# SAC1, Phosphatidylinositol-3-phosphatase SAC1, Arabidopsis thaliana

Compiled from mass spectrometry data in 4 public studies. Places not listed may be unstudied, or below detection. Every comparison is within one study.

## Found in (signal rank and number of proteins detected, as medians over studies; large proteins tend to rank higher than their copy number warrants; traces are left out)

- seed	#5300 of 7800 (1 study)

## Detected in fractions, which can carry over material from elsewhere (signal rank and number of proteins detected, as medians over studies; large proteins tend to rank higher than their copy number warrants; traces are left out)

- seed, polysomes	#1200 of 5300 (1 study)

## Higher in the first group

- 10 mM KNO3 vs 1 mM KNO3, in Col-0 wild type [roots of 11-day-old Arabidopsis thaliana seedlings]: 1.8-fold (n=4)

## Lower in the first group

- Cvi-0 vs Col-0, freshly harvested seeds, monosomal fraction [seeds of Arabidopsis thaliana accession Cvi-0 vs seeds of Arabidopsis thaliana accession Col-0]: quantified only in Col FH mono (n=3)

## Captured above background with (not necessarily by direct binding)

- 5PCP-InsP5 bead pull-down vs control beads [shoots of 3-week-old Arabidopsis thaliana seedlings]: quantified only in InsP7 analog beads (n=2)